## Transmembrane protein 39B (Tmem39b), Rattus norvegicus

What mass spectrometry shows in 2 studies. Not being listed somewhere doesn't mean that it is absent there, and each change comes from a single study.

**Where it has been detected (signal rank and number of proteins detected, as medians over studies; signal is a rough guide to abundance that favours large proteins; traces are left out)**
• INS-1E cells; no. 6500 of 10000 (1 study)

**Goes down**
• membrane-enriched fraction of rat L6 myoblast cell line differentiated into myotubes; 7-day myotubes vs undifferentiated myoblasts: 1.6× (n=3)

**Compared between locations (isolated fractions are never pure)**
• Rattus norvegicus INS-1E cells; membrane fraction vs total lysate: 2.2× higher (n=3)